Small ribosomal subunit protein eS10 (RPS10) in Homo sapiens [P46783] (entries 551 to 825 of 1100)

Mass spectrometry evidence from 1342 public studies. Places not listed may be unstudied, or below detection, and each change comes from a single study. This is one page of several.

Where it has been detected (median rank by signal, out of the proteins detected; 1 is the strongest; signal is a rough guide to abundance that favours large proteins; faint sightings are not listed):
skin	no. 600 of 2900 (13 studies, middle half 310 to 800)
endothelial cells	no. 590 of 2700 (2 studies, 580 to 590)
cortical organoids	no. 790 of 4900 (4 studies, 300 to 1500)
monocytes (Homo sapiens with Zika virus)	no. 610 of 2800 (1 study)
tear fluid	no. 620 of 3000 (5 studies, 380 to 1000)
left ventricle	no. 900 of 6200 (3 studies, 860 to 1400)
stem cell-derived islets	no. 780 of 4700 (1 study)
HPAC cells	no. 900 of 6100 (1 study)
olfactory neuroepithelial cells	no. 620 of 2900 (1 study)
stem cell-derived cardiomyocyte aggregates	no. 720 of 4000 (1 study)
memory T cells	no. 860 of 5500 (1 study)
intestinal epithelial cell monolayers	no. 860 of 5500 (1 study)
lymph node	no. 530 of 2000 (1 study)
synovial fibroblasts	no. 750 of 4100 (2 studies, 580 to 930)
skull	no. 770 of 4200 (2 studies, 760 to 780)
trophoblast stem cells	no. 780 of 4400 (1 study)
urothelial tumor cells	no. 730 of 3700 (1 study)
QH cells	no. 710 of 3500 (1 study)
CaOV3 cells	no. 850 of 5000 (1 study)
pancreatic duct-like organoids	no. 870 of 5200 (2 studies, 610 to 1100)
HCC38 cells	no. 380 of 960 (1 study)
Patu-T cells	no. 640 of 2800 (1 study)
PC-3 and PC-3M cells	no. 630 of 2600 (1 study)
hippocampal graft (Homo sapiens with Mus musculus)	no. 1100 of 7600 (1 study)
terminal ileum	no. 480 of 1500 (1 study)
KURAMOCHI cells	no. 880 of 5100 (1 study)
pleura	no. 930 of 5500 (1 study)
urothelial tumoroids	no. 780 of 3800 (1 study)
regulatory T cells	no. 700 of 3100 (1 study)
heart	no. 820 of 4200 (3 studies, 710 to 840)
cerebral cortex	no. 930 of 5500 (3 studies, 900 to 1600)
SIG-M5 cells	no. 960 of 5800 (1 study)
intracellular in epithelial cells (Pseudomonas aeruginosa with Homo sapiens)	no. 820 of 4200 (1 study)
urinary bladder	no. 700 of 3100 (2 studies, 510 to 890)
conventional CD4+ T cells	no. 690 of 3000 (1 study)
thyroid	no. 560 of 1900 (3 studies, 240 to 640)
NB4 cells	no. 990 of 6000 (1 study)
ovary	no. 770 of 3600 (2 studies, 340 to 1200)
NCI-H838 cells	no. 720 of 3100 (1 study)
H292 cells	no. 520 of 1700 (1 study)
chronic lymphocytic leukemia cells	no. 820 of 4000 (2 studies, 460 to 1200)
iPSC-derived cortical neurons	no. 960 of 5500 (2 studies, 440 to 1500)
Tig120 fibroblasts	no. 760 of 3500 (1 study)
type 1 skeletal muscle fibers	no. 570 of 1900 (1 study)
bone marrow leukemic blasts	no. 610 of 2200 (1 study)
gastric tumor tissue immune cells	no. 530 of 1600 (1 study)
SW1710 cells	no. 660 of 2500 (1 study)
BEAS-2B cells	no. 660 of 2500 (3 studies, 120 to 660)
RC-K8 cells	no. 1200 of 7800 (1 study)
SUIT-2.028 cells	no. 550 of 1700 (1 study)
ileum	no. 790 of 3500 (1 study)
monocytes	no. 710 of 2800 (3 studies, 540 to 950)
prefrontal cortex	no. 1200 of 8500 (1 study)
sonicate fluid	no. 700 of 2700 (1 study)
MD55A3 cells	no. 1200 of 7700 (1 study)
abdominal aorta	no. 330 of 600 (1 study)
MCF7-TR cells	no. 480 of 1300 (1 study)
epidermis	no. 580 of 1900 (5 studies, 410 to 1600)
Kasumi-1 cells	no. 920 of 4500 (3 studies, 870 to 1400)
type 2 skeletal muscle fibers	no. 600 of 1900 (1 study)
N/TERT-1 keratinocytes	no. 1100 of 6900 (1 study)
decidua	no. 600 of 1900 (1 study)
visceral adipose tissue	no. 670 of 2400 (2 studies, 610 to 730)
3D intestinal model (Homo sapiens with Entamoeba histolytica)	no. 480 of 1200 (1 study)
SiHa cells	no. 520 of 1400 (1 study)
BeWo b30 cells	no. 880 of 4000 (1 study)
bronchoalveolar lavage fluid	no. 800 of 3300 (2 studies, 410 to 1200)
thyroid gland	no. 740 of 2800 (2 studies, 520 to 960)
BJ fibroblasts	no. 700 of 2500 (1 study)
limbal epithelial stem cells	no. 900 of 4100 (1 study)
SKM-1 cells	no. 1100 of 6000 (1 study)
GAMG cells	no. 1200 of 7400 (1 study)
thymus	no. 780 of 3100 (1 study)
pancreatic stroma	no. 630 of 2000 (1 study)
air-liquid interface bronchial epithelial cultures (Homo sapiens with Rhinovirus C)	no. 630 of 1900 (1 study)
kidney tubules	no. 1000 of 5000 (1 study)
cervical squamous cell carcinoma cells	no. 1100 of 6300 (1 study)
glomerulus	no. 540 of 1400 (2 studies, 390 to 690)
UT-7 cells	no. 1100 of 5900 (1 study)
OCI-Ly1 cells	no. 1300 of 7900 (1 study)
kidney cortex	no. 810 of 3100 (3 studies, 77 to 2100)
pluripotent stem cell-derived neurons	no. 930 of 4100 (1 study)
aortic valve	no. 910 of 3800 (1 study)
peripheral blood mononuclear cells	no. 1100 of 5500 (4 studies, 680 to 1200)
infrarenal aorta	no. 720 of 2300 (1 study)
lung	no. 860 of 3400 (9 studies, middle half 440 to 1200)
proximal tubular epithelial cells	no. 1200 of 6400 (1 study)
kidney	no. 880 of 3400 (6 studies, 260 to 1300)
cultured adipocytes	no. 1200 of 6000 (1 study)
pancreatic cancer cell lines	no. 900 of 3500 (1 study)
SET-2 cells	no. 1200 of 5900 (1 study)
HFF cells infected with parasites (Toxoplasma gondii with Homo sapiens)	no. 980 of 4000 (1 study)
skeletal muscle	no. 720 of 2100 (12 studies, middle half 560 to 840)
UMRC-2 cells	no. 760 of 2400 (1 study)
colon	no. 800 of 2500 (8 studies, middle half 88 to 1000)
endometrium	no. 1000 of 4000 (1 study)
GP2d cells	no. 1300 of 6700 (1 study)
granulosa cells	no. 1000 of 4000 (4 studies, 310 to 1200)
gingival epithelial cells	no. 540 of 1100 (1 study)
placental villi	no. 910 of 3200 (1 study)
fibroblastic foci	no. 830 of 2700 (1 study)
neutrophils	no. 830 of 2700 (2 studies, 110 to 1600)
Purkinje cells	no. 940 of 3400 (1 study)
tumor interstitial fluid	no. 760 of 2200 (1 study)
placenta	no. 650 of 1600 (3 studies, 590 to 790)
OMM2.3 cells	no. 930 of 3300 (1 study)
UPMM3 cells	no. 930 of 3200 (1 study)
placental villi (Homo sapiens with Zika virus)	no. 930 of 3200 (1 study)
endometrial organoids	no. 530 of 1100 (1 study)
KG-1a cells	no. 1300 of 6000 (1 study)
surgical drain fluid	no. 680 of 1700 (1 study)
iPSC-derived cardiac cells	no. 1400 of 6800 (1 study)
metastatic pancreatic ductal adenocarcinoma tumor	no. 1400 of 7000 (1 study)
differentiated neurons	no. 940 of 3200 (1 study)
substantia nigra	no. 1200 of 5000 (2 studies, 860 to 1500)
92-1 cells	no. 910 of 2900 (1 study)
honeycomb cyst airway	no. 1000 of 3500 (1 study)
liver spheroids	no. 650 of 1500 (1 study)
colon mucosa	no. 970 of 3300 (3 studies, 780 to 1300)
midbrain organoids	no. 1100 of 4400 (2 studies, 1100 to 1200)
mammary epithelial and breast cancer cell lines	no. 1100 of 4300 (1 study)
epiretinal membrane	no. 600 of 1200 (1 study)
carotid atherosclerotic plaque	no. 970 of 3000 (2 studies, 820 to 1100)
bone marrow stromal stem cells	no. 1100 of 3700 (1 study)
sural nerve	no. 540 of 920 (1 study)
blood neutrophils	no. 1100 of 4000 (7 studies, 790 to 1900)
right atrium	no. 1300 of 5200 (1 study)
parietal cortex	no. 1100 of 3700 (1 study)
adipocytes	no. 1100 of 3700 (2 studies, 870 to 1300)
mitral valve	no. 980 of 3000 (1 study)
ML-2 cells	no. 1400 of 5800 (1 study)
chorionic villi	no. 610 of 1100 (2 studies, 450 to 780)
left ventricle myocardium	no. 1000 of 2800 (1 study)
ocular surface	no. 760 of 1600 (1 study)
gastric tumor tissue	no. 740 of 1500 (1 study)
UPMD2 cells	no. 1100 of 3200 (1 study)
naive pluripotent stem cells	no. 1300 of 4300 (1 study)
subcutaneous adipose tissue	no. 1200 of 3900 (3 studies, 840 to 1900)
occipital cortex	no. 1200 of 3800 (1 study)
UPMM2 cells	no. 1100 of 3000 (1 study)
tumor-associated macrophages	no. 1300 of 4700 (2 studies, 480 to 2200)
gastric tumor stroma	no. 800 of 1500 (1 study)
EOL-1 cells	no. 1500 of 5900 (1 study)
oocytes	no. 890 of 1900 (1 study)
white matter	no. 1100 of 3100 (4 studies, 660 to 2900)
HCA2 fibroblasts	no. 900 of 2000 (1 study)
glomeruli	no. 1200 of 3400 (2 studies, 550 to 1800)
3D intestinal model	no. 680 of 1100 (1 study)
RS4;11 cells	no. 1600 of 5800 (1 study)
gingival crevicular fluid (Homo sapiens with microbial community)	no. 1000 of 2500 (1 study)
endometrial stromal cells	no. 760 of 1300 (1 study)
3D bone model	no. 1200 of 3300 (1 study)
appendix	no. 950 of 2000 (1 study)
blood serum	no. 780 of 1300 (1 study)
dermis	no. 1100 of 2500 (2 studies, 790 to 1400)
SD-1 cells	no. 1600 of 5700 (1 study)
VCaP cells	no. 1800 of 7100 (1 study)
brain	no. 1500 of 4700 (5 studies, 100 to 2000)
ME-1 cells	no. 1700 of 5800 (1 study)
A549-hACE2 cells (Homo sapiens with Severe acute respiratory syndrome coronavirus 2)	no. 1800 of 6700 (1 study)
PL-21 cells	no. 1700 of 5700 (1 study)
saliva (microbial community with Homo sapiens)	no. 750 of 1100 (1 study)
tubulointerstitium	no. 810 of 1300 (1 study)
CA1 region of hippocampus	no. 1600 of 5300 (1 study)
Mono-Mac-6 cells	no. 1800 of 6000 (1 study)
A549-hACE2 cells	no. 1900 of 6700 (1 study)
tonsil	no. 1100 of 2200 (1 study)
entorhinal cortex	no. 1600 of 4800 (1 study)
right atrial appendage	no. 1500 of 3900 (1 study)
hippocampus	no. 1500 of 4100 (4 studies, 1100 to 1900)
soleus muscle	no. 1400 of 3600 (1 study)
thoracic aorta	no. 1900 of 6800 (1 study)
cerebellum	no. 1400 of 3600 (2 studies, 1200 to 1600)
HBLAK cells	no. 1200 of 2400 (1 study)
dental plaque (microbial community with Homo sapiens)	no. 1200 of 2500 (1 study)
sperm	no. 1500 of 4000 (3 studies, 620 to 1500)
KG-1 cells	no. 1900 of 6000 (1 study)
PLB-985 cells	no. 1900 of 5900 (1 study)
perirhinal cortex	no. 1700 of 4900 (1 study)
small airway	no. 1300 of 2600 (1 study)
outer annulus fibrosus	no. 970 of 1500 (1 study)
CHP-212 cells	no. 1100 of 1900 (1 study)
sputum	no. 1300 of 2600 (1 study)
temporal lobe	no. 1600 of 3800 (1 study)
thrombus	no. 1300 of 2300 (1 study)
iris	no. 1400 of 2800 (1 study)
epithelium overlying fibroblastic foci	no. 1300 of 2500 (1 study)
skeletal muscle fibers	no. 1200 of 2100 (4 studies, 860 to 1700)
SGBS preadipocytes	no. 1400 of 2600 (1 study)
frontal cortex	no. 1700 of 3700 (5 studies, 630 to 1700)
dorsolateral prefrontal cortex	no. 1500 of 2800 (1 study)
iPSC-derived myoblasts	no. 2100 of 5700 (1 study)
myospheres	no. 1400 of 2500 (1 study)
mural thrombus	no. 1200 of 1700 (1 study)
WI-38 cells	no. 1400 of 2500 (1 study)
osteoblasts	no. 2400 of 7100 (1 study)
uterine fluid	no. 1500 of 2400 (1 study)
acute myeloid leukemia cells	no. 2100 of 4300 (1 study)
adipose tissue mast cells	no. 1800 of 3000 (1 study)
skin mast cells	no. 1900 of 2900 (1 study)
BJ-5ta cells	no. 2900 of 6400 (1 study)
iPSC-derived dopaminergic neurons	no. 3700 of 8800 (1 study)
blood	no. 2300 of 3400 (1 study)
heart left ventricle	no. 3100 of 5500 (3 studies, 1500 to 3600)
brainstem	no. 2800 of 4000 (1 study)
SCC13 cells	no. 2900 of 4400 (1 study)
osteosarcoma cells	no. 4100 of 7100 (1 study)
cultured cancer cells	no. 4600 of 8300 (1 study)
giant cell tumor of bone cells	no. 4500 of 7000 (1 study)

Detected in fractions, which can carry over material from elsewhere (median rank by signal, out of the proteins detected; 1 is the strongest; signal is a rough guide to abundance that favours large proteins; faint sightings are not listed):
iPSC-derived cardiac fibroblast matrix, decellularized extracellular matrix	no. 22 of 5700 (1 study)
HEK293F cells, cytoplasm	no. 43 of 5700 (1 study)
apoptotic bodies, extracellular vesicles	no. 31 of 2200 (1 study)
HEK293 cells, Sarkosyl-soluble fraction	no. 46 of 3300 (1 study)
endothelial cells, extracellular vesicles	no. 30 of 1100 (1 study)
HEK293 cells, polysome fractions 9-10	no. 62 of 2900 (1 study)
HEK293 cells, polysome fractions 11-20	no. 63 of 2300 (1 study)
foreskin fibroblasts, cytoplasm	no. 140 of 5900 (1 study)
engineered vascular tissue, soluble extract	no. 170 of 8100 (1 study)
HEK293 cells, extracellular vesicles	no. 60 of 770 (1 study)
Huh7 cells, polysomes (Homo sapiens with Zika virus)	no. 69 of 960 (1 study)
HEK293F cells, nucleus	no. 170 of 5100 (1 study)
fibroblasts, organelles (Homo sapiens with Murine respirovirus)	no. 200 of 6700 (1 study)
Huh7 cells, polysomes (Homo sapiens with Dengue virus)	no. 72 of 880 (1 study)
Huh7 cells, polysomes (Homo sapiens with Poliovirus)	no. 78 of 990 (1 study)
Huh7 cells, polysomes	no. 78 of 990 (1 study)
virions (Zaire ebolavirus with Homo sapiens)	no. 140 of 3300 (1 study)
fibroblasts, organelles	no. 210 of 6700 (1 study)
HT-1197 cells, amyloid fraction	no. 100 of 1500 (1 study)
U-87 MG cells, histones	no. 56 of 320 (1 study)
rhabdomyosarcoma cells, membranes	no. 220 of 4500 (1 study)
BLaER1 cells, chromatin	no. 220 of 4800 (1 study)
pancreatic cancer cell lines, cell surface	no. 200 of 3600 (1 study)
SW1353 cells, ribosomes	no. 63 of 360 (1 study)
Expi293F cells, ribosomes	no. 69 of 410 (1 study)
HEK293 cells, chromatin	no. 240 of 4500 (1 study)
UM-UC-3 cells, extracellular matrix	no. 90 of 650 (1 study)
T24 cells, extracellular matrix	no. 110 of 880 (1 study)
RT4 cells, amyloid fraction	no. 130 of 1300 (1 study)
Jurkat cells, extracellular vesicles	no. 250 of 4100 (2 studies, 220 to 270)
J82 cells, extracellular matrix	no. 80 of 430 (1 study)
HEK293 cells, nucleoplasm	no. 240 of 3700 (2 studies, 110 to 370)
Expi293F cells, extracellular vesicles	no. 220 of 2900 (1 study)
HepG2 cells, mitochondria	no. 170 of 1700 (1 study)
HEK293F cells, sucrose cushion pellet	no. 190 of 2000 (1 study)
HEK293 cells, mitochondria	no. 330 of 5600 (4 studies, 230 to 810)
engineered vascular tissue, ECM-enriched extract (guanidine)	no. 420 of 7800 (1 study)
KG-1a cells, SMA-resistant membranes	no. 240 of 2700 (1 study)
pancreatic stellate cells, culture medium	no. 230 of 2100 (1 study)
circulating angiogenic cells, culture medium	no. 160 of 1100 (1 study)
breast fibroblasts, extracellular vesicles	no. 220 of 1900 (1 study)
16HBE14o- cells, microvesicles	no. 310 of 3800 (1 study)
A549 cells, early endosomes (Homo sapiens with Influenza A virus)	no. 440 of 7400 (1 study)
NCCIT cells, membranes	no. 310 of 3400 (1 study)
Jurkat cells, nucleus	no. 240 of 1900 (1 study)
SK-BR-3 cells, membranes	no. 280 of 2500 (1 study)
P493-6 cells, membranes	no. 300 of 2700 (1 study)
brain microvascular endothelial cells, culture medium	no. 240 of 1700 (1 study)
U2OS cells, mitochondrial membranes	no. 340 of 3600 (1 study)
HL-60 cells, nucleus	no. 210 of 1300 (1 study)
KE-37 cells, centrosomes	no. 320 of 3000 (1 study)
CD4+ T cells, cell surface	no. 120 of 420 (1 study)
16HBE14o- cells, extracellular vesicles	no. 170 of 830 (1 study)
KU812 cells, RNA-binding proteome	no. 220 of 1400 (1 study)
U2OS cells, mitochondria-enriched membranes	no. 370 of 3900 (1 study)
HEK293 cells, soluble fraction	no. 410 of 4300 (1 study)
HCT116 cells, cytoplasm	no. 340 of 3000 (2 studies, 330 to 350)
MDA-MB-231 cells, nucleus	no. 420 of 4600 (1 study)
MIA PaCa-2 cells, cell surface	no. 230 of 1300 (1 study)
HD-MB03 cells, nucleus	no. 290 of 2200 (1 study)
HCT116 cells, membranes	no. 350 of 3100 (2 studies, 280 to 420)
MDA-MB-231 cells, cytosol	no. 420 of 4200 (1 study)
induced pluripotent stem cells, mitochondria-enriched membranes	no. 380 of 3300 (1 study)
foreskin fibroblasts, nucleus	no. 460 of 4500 (1 study)
HL-60 cells, SMA-resistant membranes	no. 260 of 1400 (1 study)
liver, low-speed pellet	no. 420 of 3600 (1 study)